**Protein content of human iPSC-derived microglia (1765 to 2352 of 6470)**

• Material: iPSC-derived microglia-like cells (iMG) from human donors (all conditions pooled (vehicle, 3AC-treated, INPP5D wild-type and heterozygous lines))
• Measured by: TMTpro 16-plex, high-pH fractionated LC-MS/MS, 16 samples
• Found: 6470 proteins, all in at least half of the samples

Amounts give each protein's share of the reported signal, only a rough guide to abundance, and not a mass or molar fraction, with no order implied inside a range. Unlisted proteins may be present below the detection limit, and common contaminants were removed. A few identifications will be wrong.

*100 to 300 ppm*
• AAK1
• AASDHPPT
• ABCB7
• ABCD3
• ABCF3
• ACADSB
• ACAP1
• ACBD3
• ACOT13
• ACP2
• ACSF3
• ACY1
• ADA
• ADAM10
• ADAM28
• ADAM9
• ADGRE1
• ADPRS
• ADSS2
• AGK
• AHCTF1
• ALDH3A2
• ALDH6A1
• ALDOC
• ALG2
• ANKRD13A
• ANKRD17
• AP2B1
• APOOL
• AQR
• ARF5
• ARFGAP3
• ARHGAP26
• ARHGAP27
• ARHGAP30
• ARHGAP31
• ARL3
• ASAP1
• ASH2L
• ATOX1
• ATP5IF1
• ATXN10
• BAG2
• BAG6
• BAX
• BCAT2
• BCCIP
• BCKDHB
• BID
• BLTP3A
• BPNT1
• BPTF
• BRK1
• BSG
• BTF3
• BUB3
• BZW2
• C18orf32
• C1QA
• CACYBP
• CARD8
• CARS1
• CBR1
• CBX5
• CCDC22
• CCDC58
• CD163
• CD300LF
• CD81
• CDC73
• CDKN2AIP
• CELF1
• CEP250
• CHD1
• CHD8
• CHERP
• CHMP1A
• CHMP1B
• CHMP4A
• CIAPIN1
• CLASP1
• CLCC1
• CLINT1
• CLPP
• CLPTM1
• CLTB
• CMAS
• CNPY3
• CNTRL
• COA7
• COG4
• COMMD10
• COMMD7
• COPS8
• COX7C
• CPPED1
• CPSF2
• CPSF6
• CRKL
• CRYBB1
• CRYL1
• CSF1R
• CSNK2A2
• CST3
• CSTF2T
• CTBP1
• CTNNB1
• CTPS2
• CWF19L1
• CYP51A1
• CYTH4
• DAP3
• DBR1
• DBT
• DCAF1
• DCK
• DCPS
• DDX24
• DDX39A
• DDX41
• DENR
• DERA
• DHCR24
• DHX38
• DICER1
• DNAJA1
• DNAJA2
• DNAJC11
• DOK1
• DRG2
• DUSP23
• ECHDC1
• EIF2AK2
• EIF2B4
• EIF2B5
• EIF4G3
• EIF6
• ELAC2
• ELAVL1
• EMC2
• EML3
• ENOPH1
• ENSA
• ENTPD1
• EPB41
• EPN1
• EPS8
• ERGIC1
• ERH
• EVI2B
• EWSR1
• EXOC3
• EXOC6
• F11R
• FAF2
• FAHD2A
• FAM114A2
• FAM50A
• FCHSD2
• FDXR
• FECH
• FGD3
• FGD4
• FGD5
• FKBP1A
• FKBP3
• FLNB
• FXR1
• GALE
• GALK2
• GATAD2B
• GCA
• GCC2
• GIMAP1
• GLYR1
• GNAQ
• GNB4
• GNG2
• GNGT2
• GNS
• GOLGA4
• GRSF1
• GTPBP4
• GYG1
• H2AC20
• HACD3
• HBS1L
• HDGFL2
• HEATR5B
• HEBP2
• HELZ
• HERC1
• HERC4
• HIBADH
• HINT1
• HINT2
• HLA-DQB1
• HMGB3
• HNRNPLL
• HPGDS
• HPS5
• HVCN1
• ICAM1
• ICAM3
• IDH3G
• IDI1
• IKBKG
• IRF2BPL
• ITGB5
• ITGB7
• ITPK1
• ITPRIP
• IVNS1ABP
• IWS1
• JAK2
• JPT1
• KIF13B
• KIF1B
• KYAT3
• KYNU
• LACC1
• LACTB2
• LAMTOR1
• LBR
• LEMD2
• LIG1
• LIMA1
• LIMD1
• LIMS1
• LIPA
• LNPK
• LRCH1
• LRCH4
• LRRC57
• LRRK1
• LSM2
• LUZP1
• LY75
• LYAR
• MAN2A1
• MANBA
• MAP7D1
• MAPKAPK3
• MAPRE2
• MARCKSL1
• MCM4
• MCM7
• MCTS1
• MDN1
• MED12
• METAP1
• MIA2
• MIF4GD
• MIOS
• MMS19
• MOB1B
• MOB3A
• MOGS
• MON2
• MORC3
• MPP1
• MRPL3
• MRPL37
• MRPL39
• MRPL45
• MRPL49
• MRPL50
• MRPL58
• MRPS16
• MRPS5
• MRTO4
• MT-CO2
• MTCH2
• MTHFR
• MTM1
• MTMR12
• MYH10
• NAT1
• NAT10
• NAV1
• NBN
• NCAPD2
• NCLN
• NDUFA2
• NDUFA5
• NDUFA6
• NDUFA8
• NDUFAF2
• NDUFB10
• NDUFB9
• NDUFV3
• NEDD8
• NHLRC2
• NIF3L1
• NIPSNAP1
• NMNAT1
• NMT1
• NOP2
• NOSIP
• NUCKS1
• NUDT14
• NUP188
• NUP85
• NUTF2
• OAS3
• OAT
• OGFR
• OS9
• OSGEP
• OTUD6B
• OXCT1
• PAF1
• PCYT2
• PDCD4
• PDCD5
• PDCD6
• PDE12
• PDLIM1
• PEX19
• PFDN2
• PFDN5
• PFKM
• PFKP
• PHF3
• PIK3AP1
• PIK3C2A
• PIK3C2B
• PIK3R4
• PIKFYVE
• PLBD2
• PLEKHA2
• PLOD1
• PLRG1
• PNPLA6
• POGZ
• POLD1
• PON2
• PPIG
• PPIL3
• PPIL4
• PPM1B
• PPM1F
• PPP1CB
• PPP2R2A
• PRKCB
• PRPF3
• PRPSAP2
• PRRC1
• PRRC2A
• PSMB10
• PSMB5
• PSMB6
• PSMD14
• PSMD5
• PSME4
• PTK2
• PTPN9
• PUM3
• PUS1
• PXK
• QDPR
• QKI
• QRICH1
• RAB11FIP1
• RAB1B
• RAB21
• RABGEF1
• RABL6
• RAC2
• RAD21
• RAE1
• RALB
• RALGAPA2
• RANBP3
• RAP1B
• RAPGEF1
• RASA4
• RASAL1
• RASSF2
• RBBP7
• RBM10
• RBM15
• RBM4B
• RBM8A
• RBPJ
• RCC1
• RCOR1
• RDH11
• REPS1
• RIC8A
• RICTOR
• RIN3
• RINT1
• RMDN3
• RNASET2
• RNF31
• RPL36
• RPL37A
• RPS14
• RPS15
• RPS21
• RPTOR
• RRAGA
• RRM1
• RRP12
• RTCA
• RTF1
• SBDS
• SCAF11
• SCAF4
• SCARB2
• SDSL
• SEC11A
• SEC13
• SEC24A
• SEH1L
• SEMA4C
• SEPHS1
• SERPINB8
• SETD3
• SF3B6
• SFXN1
• SFXN3
• SGTA
• SH3GLB1
• SH3PXD2A
• SH3PXD2B
• SHMT1
• SIGLEC10
• SIPA1L1
• SLC16A3
• SLC1A5
• SLC25A1
• SLC8A1
• SLTM
• SMAP
• SMARCA2
• SMARCE1
• SNF8
• SNRPE
• SNRPF
• SNTB1
• SNX17
• SNX8
• SNX9
• SORD
• SP100
• SPI1
• SPRYD4
• SPTLC1
• SRC
• SRM
• SRPRB
• SRSF11
• SRSF2
• SSFA2
• SSH1
• STAM
• STAM2
• STAT6
• STIM1
• STK38L
• STOM
• STT3B
• STX5
• TACC3
• TARS2
• TBCA
• TBCB
• TBL1XR1
• TBL2
• TBRG4
• TCEB3
• TCF25
• TFG
• THOC5
• THOC6
• THUMPD3
• THYN1
• TIA1
• TIAL1
• TIAM1
• TIMM10
• TIMM44
• TIMM50
• TLE3
• TLR1
• TLR2
• TM9SF3
• TM9SF4
• TMF1
• TMX2
• TOM1
• TOMM34
• TOR1A
• TP53BP1
• TP53RK
• TPM1
• TRA2B
• TRAPPC6B
• TRIM36
• TRIO
• TRIP10
• TRIP11
• TRMT1L
• TRPM2
• TRPV2
• TSC22D4
• TSG101
• TSNAX
• TST
• TTLL12
• TUBA4A
• TUBGCP2
• TXN2
• TXNDC17
• TYK2
• TYROBP
• UBA3
• UBA5
• UBE2K
• UBE4A
• UBXN4
• UEVLD
• UMPS
• UNC13D
• VBP1
• VPS50
• VPS51
• VPS53
• VTA1
• WASH2P
• WDR26
• WDR3
• WDR36
• WDR5
• WDR70
• WDR82
• WDR91
• XAB2
• XRN1
• YY1
• ZC3H7A
• ZCCHC8
• ZFYVE16
• ZMYM4
• ZMYND8
• ZNF207
• ZNF326
• ZNF512
• ZNF638
• ZPR1
• ZW10

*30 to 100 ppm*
• AFG2A
• CAMK2G
• COMMD9
• EDF1
• EIF1AX
• EMC1
• EXOSC2
• GFUS
• GGA2
• GNL3
• GPNMB
• GTPBP1
• HECTD3
• ISOC1
• MALT1
• MGAT1
• MIEN1
• MRPL12
• MTFMT
• MTHFD2
• P3H1
• PDLIM2
• PDP1
• PIGS
• PRKAB1
• PRPF38B
• RAB8B
• RASSF5
• RSF1
• SCYL2
• SH3TC1
• TDRD7
• TNFAIP8L2
• TSN
• UPP1